## Rattus norvegicus Aqp1, Aquaporin-1 [P29975]

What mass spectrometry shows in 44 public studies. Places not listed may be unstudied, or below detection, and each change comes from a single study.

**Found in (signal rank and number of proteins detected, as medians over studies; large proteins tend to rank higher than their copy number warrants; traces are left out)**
• blood	no. 6 of 1400 (1 study)
• glomerulus	no. 47 of 6200 (1 study)
• kidney tubules	no. 59 of 5900 (1 study)
• bone marrow mesenchymal stromal cells	no. 100 of 7300 (1 study)
• kidney	no. 160 of 4000 (6 studies, 110 to 240)
• atrial cardiomyocytes	no. 310 of 4400 (1 study)
• lung	no. 480 of 5100 (3 studies, 420 to 560)
• heart left ventricle	no. 410 of 3400 (3 studies, 370 to 1300)
• urine	no. 380 of 1900 (1 study)
• periodontal ligament	no. 240 of 600 (1 study)
• cochlea	no. 540 of 2000 (1 study)
• C6 cells	no. 410 of 1100 (2 studies, 400 to 420)
• heart	no. 840 of 4100 (10 studies, middle half 550 to 1400)
• muscle	no. 710 of 1400 (1 study)
• heart ventricle	no. 960 of 2100 (1 study)
• left ventricle	no. 1600 of 5400 (1 study)
• spleen	no. 1200 of 2600 (1 study)
• spinal cord	no. 1700 of 4900 (3 studies, 800 to 2200)
• skeletal muscle	no. 1300 of 2600 (2 studies, 890 to 1800)
• liver	no. 1800 of 4100 (5 studies, 1500 to 2300)
• right atrium	no. 2100 of 5700 (1 study)
• cardiomyocytes	no. 2100 of 4700 (2 studies, 1400 to 2700)
• left atrium	no. 2300 of 5600 (1 study)
• right ventricle	no. 2600 of 5300 (1 study)
• trigeminal ganglion	no. 2600 of 4800 (1 study)
• primitive heart tube	no. 4100 of 7100 (1 study)
• heart primordium	no. 5000 of 7200 (1 study)

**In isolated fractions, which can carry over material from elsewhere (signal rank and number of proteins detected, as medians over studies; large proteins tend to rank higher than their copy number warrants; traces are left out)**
• urine, extracellular vesicles	no. 58 of 410 (1 study)
• kidney, mitochondria	no. 140 of 810 (1 study)
• L6 myoblasts, membranes	no. 1800 of 6200 (1 study)

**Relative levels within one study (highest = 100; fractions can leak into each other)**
• kidney 100, lung 32, heart 17, skeletal muscle 10, down to liver 2
• kidney 100, lung 26, skeletal muscle 6
• microvascular fragment spheroids 100, angiotumoroids 24

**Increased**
• low-dose disulfiram vs control diet, in liver of adult male Sprague-Dawley rats fed a standard diet: 1.7-fold (n=8)

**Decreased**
• angiotumoroid (tumor cells plus microvascular fragments) vs microvascular fragment spheroid, in angiotumoroids of primary rat breast tumor cells co-cultured with adipose-derived microvascular fragments in low-attachment culture vs spheroids of rat adipose-derived microvascular fragments grown in low-attachment culture: 3.8-fold (n=4)
• 3 days of differentiation vs undifferentiated myoblasts, in membrane-enriched fraction of rat L6 myoblast cell line differentiated into myotubes: 1.8-fold (n=3)
• 7-day myotubes vs undifferentiated myoblasts, in membrane-enriched fraction of rat L6 myoblast cell line differentiated into myotubes: 3.8-fold (n=3)

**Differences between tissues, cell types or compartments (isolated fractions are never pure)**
• defect callus with scaffold vs contralateral bone, diabetic rats, 21 days, in femoral bone tissue of rats: 2-fold lower (n=4)
• kidney vs lung, in Rattus norvegicus: 3.5-fold higher (n=8, technical repeats)
• left atrium vs left ventricle, in heart tissue of rats: 2.3-fold lower (n=3)
• lung vs kidney, in Rattus norvegicus: 4.1-fold lower (n=4)
• skeletal muscle vs liver, both fresh frozen, in Rattus norvegicus: 2.2-fold higher (n=4)
• leg muscle vs kidney, in Rattus norvegicus: 16-fold lower (n=4)
• testis vs kidney, in Rattus norvegicus: quantified only in kidney (n=4)